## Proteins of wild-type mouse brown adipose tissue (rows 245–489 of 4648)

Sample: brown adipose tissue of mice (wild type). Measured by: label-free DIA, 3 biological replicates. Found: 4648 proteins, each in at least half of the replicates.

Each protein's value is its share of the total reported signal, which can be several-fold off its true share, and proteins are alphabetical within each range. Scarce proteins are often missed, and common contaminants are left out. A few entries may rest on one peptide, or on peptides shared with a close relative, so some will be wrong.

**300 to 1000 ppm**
Aacs (Acetoacetyl-CoA synthetase); Abce1 (ATP-binding cassette sub-family E member 1); Acad10 (Acyl-CoA dehydrogenase family member 10); Acat2 (Acetyl-CoA acetyltransferase, cytosolic); Aco1 (Cytoplasmic aconitate hydratase); Acot1/Acot2 (Acyl-coenzyme A thioesterase 1); Acss2 (Acetyl-coenzyme A synthetase, cytoplasmic); Adh1 (Alcohol dehydrogenase 1); Adhfe1 (Hydroxyacid-oxoacid transhydrogenase, mitochondrial); Adipoq (Adiponectin); Afg2a (ATPase family gene 2 protein homolog A); Aldh1a7/Aldh1a1/Aldh2 (Aldehyde dehydrogenase, cytosolic 1); Anxa6 (Annexin A6); Apoa1 (Apolipoprotein A-I); Apool (MICOS complex subunit Mic27); Aqp1 (Aquaporin-1); Arf4/Arf1/Arf5/… (ADP-ribosylation factor 4); Arhgdia (Rho GDP-dissociation inhibitor 1); Atp1a2/Atp1a1 (Sodium/potassium-transporting ATPase subunit alpha-2); Atp5f1c (ATP synthase F(1) complex subunit gamma, mitochondrial); Atp5mk (ATP synthase F(0) complex subunit k, mitochondrial); Atp5pb (ATP synthase peripheral stalk subunit b, mitochondrial); Atp5po (ATP synthase peripheral stalk subunit OSCP, mitochondrial); Bcat2 (Branched-chain-amino-acid aminotransferase, mitochondrial); Bckdha (2-oxoisovalerate dehydrogenase subunit alpha, mitochondrial); Bckdhb (2-oxoisovalerate dehydrogenase subunit beta, mitochondrial); Chchd3 (MICOS complex subunit Mic19); Ckm (Creatine kinase M-type); Coasy (Bifunctional coenzyme A synthase); Comt (Catechol O-methyltransferase).
Coq9 (Ubiquinone biosynthesis protein COQ9, mitochondrial); Cox7a1 (Cytochrome c oxidase subunit 7A1, mitochondrial); Cox7c (Cytochrome c oxidase subunit 7C, mitochondrial); Cpt1a/Cpt1b (Carnitine O-palmitoyltransferase 1, liver isoform); Csad (Cysteine sulfinic acid decarboxylase); Cyb5r3 (NADH-cytochrome b5 reductase 3); Dbt (Lipoamide acyltransferase component of branched-chain alpha-keto acid dehydrogenase complex, mitochondrial); Dcn (Decorin); Dnaja3 (DnaJ homolog subfamily A member 3, mitochondrial); Dnpep (Aspartyl aminopeptidase); Eef1g (Elongation factor 1-gamma); Eftud2/Eef2 (116 kDa U5 small nuclear ribonucleoprotein component); Eif4a2/Eif4a1 (Eukaryotic initiation factor 4A-II); Eif5a (Eukaryotic translation initiation factor 5A-1); Ephx2 (Bifunctional epoxide hydrolase 2); Ezr/Msn/Rdx (Ezrin); Fam162a (Protein FAM162A); Fga (Fibrinogen alpha chain); Fmo1 (Flavin-containing monooxygenase 1); G6pdx (Glucose-6-phosphate 1-dehydrogenase X); Gbe1 (1,4-alpha-glucan-branching enzyme); Gcdh (Glutaryl-CoA dehydrogenase, mitochondrial); Glud1 (Glutamate dehydrogenase 1, mitochondrial); Gna13 (Guanine nucleotide-binding protein subunit alpha-13); Gnb1/Gnb2 (Guanine nucleotide-binding protein G(I)/G(S)/G(T) subunit beta-1); Gnb4/Gnb1/Gnb2 (Guanine nucleotide-binding protein subunit beta-4); Gpx1 (Glutathione peroxidase 1); Grhpr (Glyoxylate reductase/hydroxypyruvate reductase); Gstm1/Gstm2/Gstm7 (Glutathione S-transferase Mu 1); Gsto1 (Glutathione S-transferase omega-1).
Gstp1 (Glutathione S-transferase P 1); Gstz1 (Maleylacetoacetate isomerase); H1-5 (Histone H1.5); H2az1/H2az2 (Histone H2A.Z); Hk2 (Hexokinase-2); Hmgb2/Hmgb1 (High mobility group protein B2); Hmgcl (Hydroxymethylglutaryl-CoA lyase, mitochondrial); Hnrnpa2b1 (Heterogeneous nuclear ribonucleoproteins A2/B1); Hnrnpk (Heterogeneous nuclear ribonucleoprotein K); Hpx (Hemopexin); Hsd17b12 (Very-long-chain 3-oxoacyl-CoA reductase); Hsd17b8 ((3R)-3-hydroxyacyl-CoA dehydrogenase); Hsdl2 (Hydroxysteroid dehydrogenase-like protein 2); Hsp90b1/Hsp90ab1 (Endoplasmin); Hspa5 (Endoplasmic reticulum chaperone BiP); Hspg2 (Basement membrane-specific heparan sulfate proteoglycan core protein); Iars2 (Isoleucine--tRNA ligase, mitochondrial); Isoc2a (Isochorismatase domain-containing protein 2A); Kgd4 (Alpha-ketoglutarate dehydrogenase component 4); Krt19/Krt15/Krt14/… (Keratin, type I cytoskeletal 19); Krt8/Prph/Vim/… (Keratin, type II cytoskeletal 8); Letm1 (Mitochondrial proton/calcium exchanger protein); Lmna (Prelamin-A/C); Lrpprc (Leucine-rich PPR motif-containing protein, mitochondrial); Lum (Lumican); Macrod1 (ADP-ribose glycohydrolase MACROD1); Maob (Amine oxidase [flavin-containing] B); Mccc2 (Methylcrotonoyl-CoA carboxylase beta chain, mitochondrial); Mgll (Monoglyceride lipase); Micos13 (MICOS complex subunit MIC13).
Mmut (Methylmalonyl-CoA mutase, mitochondrial); Mpz (Myelin protein P0); Mt-Cyb (Cytochrome b); Mtnd1 (NADH-ubiquinone oxidoreductase chain 1); Mtx2 (Metaxin-2); Myh11 (Myosin-11); Myh4 (Myosin-4); Myl1 (Myosin light chain 1/3, skeletal muscle isoform); Myl11 (Myosin regulatory light chain 11); Myo1c (Unconventional myosin-Ic); Nampt (Nicotinamide phosphoribosyltransferase); Ndufa1 (NADH dehydrogenase [ubiquinone] 1 alpha subcomplex subunit 1); Ndufa5 (NADH dehydrogenase [ubiquinone] 1 alpha subcomplex subunit 5); Ndufs6 (NADH dehydrogenase [ubiquinone] iron-sulfur protein 6, mitochondrial); Nme2 (Nucleoside diphosphate kinase B); Oxct1 (Succinyl-CoA:3-ketoacid coenzyme A transferase 1, mitochondrial); Park7 (Parkinson disease protein 7 homolog); Pck1 (Phosphoenolpyruvate carboxykinase, cytosolic [GTP]); Pcmt1 (Protein-L-isoaspartate(D-aspartate) O-methyltransferase); Pdhx (Pyruvate dehydrogenase protein X component, mitochondrial); Pdk2 ([Pyruvate dehydrogenase (acetyl-transferring)] kinase isozyme 2, mitochondrial); Pfkl (ATP-dependent 6-phosphofructokinase, liver type); Pfn1 (Profilin-1); Pgm1 (Phosphoglucomutase-1); Plin4 (Perilipin-4); Por (NADPH--cytochrome P450 reductase); Ppif (Peptidyl-prolyl cis-trans isomerase F, mitochondrial); Prdx4/Prdx1 (Peroxiredoxin-4); Prkaca/Prkacb (cAMP-dependent protein kinase catalytic subunit alpha); Prkar2a/Prkar2b (cAMP-dependent protein kinase type II-alpha regulatory subunit).
Prkar2b (cAMP-dependent protein kinase type II-beta regulatory subunit); Prxl2a (Peroxiredoxin-like 2A); Psmc2 (26S proteasome regulatory subunit 7); Ptgr3 (Prostaglandin reductase-3); Pzp (Pregnancy zone protein); Q8VE95 (UPF0598 protein C8orf82 homolog); Q91V76 (Ester hydrolase C11orf54 homolog); Qdpr (Dihydropteridine reductase); Rab1a/Rab1b (Ras-related protein Rab-1A); Rac1/Rac2 (Ras-related C3 botulinum toxin substrate 1); Rack1 (Small ribosomal subunit protein RACK1); Rhoc/Rhoa (Rho-related GTP-binding protein RhoC); Rmdn1 (Regulator of microtubule dynamics protein 1); Rpl11 (Large ribosomal subunit protein uL5); Rpl13 (Large ribosomal subunit protein eL13); Rpl14 (Large ribosomal subunit protein eL14); Rpl22 (Large ribosomal subunit protein eL22); Rpl26 (Large ribosomal subunit protein uL24); Rpl27 (Large ribosomal subunit protein eL27); Rpl27a (Large ribosomal subunit protein uL15); Rpl7a (Large ribosomal subunit protein eL8); Rpl8 (Large ribosomal subunit protein uL2); Rps10 (Small ribosomal subunit protein eS10); Rps13 (Small ribosomal subunit protein uS15); Rps14 (Small ribosomal subunit protein uS11); Rps15a (Small ribosomal subunit protein uS8); Rps16 (Small ribosomal subunit protein uS9); Rps18 (Small ribosomal subunit protein uS13); Rps25 (Small ribosomal subunit protein eS25); Rps28 (Small ribosomal subunit protein eS28).
Rps3 (Small ribosomal subunit protein uS3); Rps3a (Small ribosomal subunit protein eS1); Rps4x (Small ribosomal subunit protein eS4); Rps7 (Small ribosomal subunit protein eS7); Rps8 (Small ribosomal subunit protein eS8); Rps9 (Small ribosomal subunit protein uS4); Rpsa (Small ribosomal subunit protein uS2); Sdhd (Succinate dehydrogenase [ubiquinone] cytochrome b small subunit, mitochondrial); Serpina1b (Alpha-1-antitrypsin 1-2); Serpina1e (Alpha-1-antitrypsin 1-5); Sfxn1 (Sideroflexin-1); Shmt1 (Serine hydroxymethyltransferase, cytosolic); Slc25a22 (Mitochondrial glutamate carrier 1); Slc25a42 (Mitochondrial coenzyme A transporter SLC25A42); Suclg2 (Succinate--CoA ligase [GDP-forming] subunit beta, mitochondrial); Tecr (Very-long-chain enoyl-CoA reductase); Timm44 (Mitochondrial import inner membrane translocase subunit TIM44); Tmem14c (Transmembrane protein 14C); Tpm3/Tpm1/Tpm2 (Tropomyosin alpha-3 chain); Trap1 (Heat shock protein 75 kDa, mitochondrial); Tst (Thiosulfate sulfurtransferase); Tubb5/Tubb2a/Tubb2b/… (Tubulin beta-5 chain); Txn (Thioredoxin); Uqcr11 (Cytochrome b-c1 complex subunit 10); Uqcrh (Cytochrome b-c1 complex subunit 6, mitochondrial); Vcp (Transitional endoplasmic reticulum ATPase); Ywhae (14-3-3 protein epsilon); Ywhaq (14-3-3 protein theta); Ywhaz (14-3-3 protein zeta/delta).

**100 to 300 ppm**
Acad8 (Isobutyryl-CoA dehydrogenase, mitochondrial); Acadsb (Short/branched chain specific acyl-CoA dehydrogenase, mitochondrial); Acot11 (Acyl-coenzyme A thioesterase 11); Acss1 (Acetyl-coenzyme A synthetase 2-like, mitochondrial); Adh5 (Alcohol dehydrogenase class-3); Afg3l2 (Mitochondrial inner membrane m-AAA protease component AFG3L2); Agpat3 (1-acyl-sn-glycerol-3-phosphate acyltransferase gamma); Ahcyl2/Ahcyl1 (Putative adenosylhomocysteinase 3); Anp32a/Anp32b (Acidic leucine-rich nuclear phosphoprotein 32 family member A); Arf1/Arf2 (ADP-ribosylation factor 1); Atp2a1 (Sarcoplasmic/endoplasmic reticulum calcium ATPase 1); Atp2a2/Atp2a3/Atp2a1 (Sarcoplasmic/endoplasmic reticulum calcium ATPase 2); Atp5pd (ATP synthase peripheral stalk subunit d, mitochondrial); Blvrb (Flavin reductase (NADPH)); Ca2 (Carbonic anhydrase 2); Capza1/Capza2 (F-actin-capping protein subunit alpha-1); Cdc42 (Cell division control protein 42 homolog); Cltc (Clathrin heavy chain 1); Col6a1 (Collagen alpha-1(VI) chain).
Col6a2 (Collagen alpha-2(VI) chain); Coq6 (Ubiquinone biosynthesis monooxygenase COQ6, mitochondrial); Dctn2 (Dynactin subunit 2); Dhdh (Trans-1,2-dihydrobenzene-1,2-diol dehydrogenase); Dhrs4 (Dehydrogenase/reductase SDR family member 4); Echdc3 (Enoyl-CoA hydratase domain-containing protein 3, mitochondrial); Eci3/Eci2 (Enoyl-CoA delta isomerase 3, peroxisomal); Esd (S-formylglutathione hydrolase); Fgg (Fibrinogen gamma chain); Fkbp1a (Peptidyl-prolyl cis-trans isomerase FKBP1A); Gcsh (Glycine cleavage system H protein, mitochondrial); Gdi1/Gdi2 (Rab GDP dissociation inhibitor alpha); Got2 (Aspartate aminotransferase, mitochondrial); Hmgb1 (High mobility group protein B1); Hspb1 (Heat shock protein beta-1); Lap3 (Cytosol aminopeptidase); Lmnb1/Lmnb2/Lmna (Lamin-B1); Lonp1 (Lon protease homolog, mitochondrial); Macroh2a1 (Core histone macro-H2A.1).
Marf1 (Meiosis regulator and mRNA stability factor 1); Nit2 (Omega-amidase NIT2); Opa1 (Dynamin-like GTPase OPA1, mitochondrial); Pdia3 (Protein disulfide-isomerase A3); Pdk1/Pdk2 ([Pyruvate dehydrogenase (acetyl-transferring)] kinase isozyme 1, mitochondrial); Pon3 (Serum paraoxonase/lactonase 3); Ppib (Peptidyl-prolyl cis-trans isomerase B); Ppp2cb/Ppp2ca (Serine/threonine-protein phosphatase 2A catalytic subunit beta isoform); Ppp2r1a (Serine/threonine-protein phosphatase 2A 65 kDa regulatory subunit A alpha isoform); Ptgr2 (Prostaglandin reductase 2); Rab11b (Ras-related protein Rab-11B); Ran (GTP-binding nuclear protein Ran); Romo1 (Reactive oxygen species modulator 1); Rpl10a (Large ribosomal subunit protein uL1); Rpl12 (Large ribosomal subunit protein uL11); Rpl18 (Large ribosomal subunit protein eL18); Rpl23 (Large ribosomal subunit protein uL14); Rpl3 (Large ribosomal subunit protein uL3); Rpl30 (Large ribosomal subunit protein eL30).
Rpl6 (Large ribosomal subunit protein eL6); Rplp0 (Large ribosomal subunit protein uL10); Rps12 (Small ribosomal subunit protein eS12); Rps21 (Small ribosomal subunit protein eS21); Rtn4 (Reticulon-4); Serpinh1 (Serpin H1); Smarcc2 (SWI/SNF complex subunit SMARCC2); Sptan1 (Spectrin alpha chain, non-erythrocytic 1); Tmem205 (Transmembrane protein 205).